3-octaprenyl-4-hydroxybenzoate carboxy-lyase (ubiD), Pseudomonas aeruginosa

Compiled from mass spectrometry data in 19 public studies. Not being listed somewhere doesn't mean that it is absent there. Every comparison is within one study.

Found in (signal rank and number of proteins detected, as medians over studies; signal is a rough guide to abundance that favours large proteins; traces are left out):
cultured cells (Pseudomonas aeruginosa with Pseudomonas phage WCHPA-P1); #660 of 3400 (1 study)
pellicle biofilm; #540 of 1800 (1 study)
cultured cells (Pseudomonas aeruginosa with Pseudomonas phage phiKZ); #830 of 3000 (2 studies, 770 to 890)
cultured cells; #1100 of 2800 (17 studies, middle half 800 to 1200)
intracellular in epithelial cells (Pseudomonas aeruginosa with Homo sapiens); #2000 of 4200 (1 study)

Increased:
oxaborole-resistant mutant 5 vs wild type — Pseudomonas aeruginosa cultured in LB medium to early stationary phase — 1.8-fold (n=4)
oxaborole-resistant mutant 7 vs wild type — Pseudomonas aeruginosa cultured in LB medium to early stationary phase — 1.8-fold (n=4)
oxaborole-resistant mutant 10 vs wild type — Pseudomonas aeruginosa cultured in LB medium to early stationary phase — 1.9-fold (n=4)
oxaborole-resistant mutant 11 vs wild type — Pseudomonas aeruginosa cultured in LB medium to early stationary phase — 2-fold (n=4)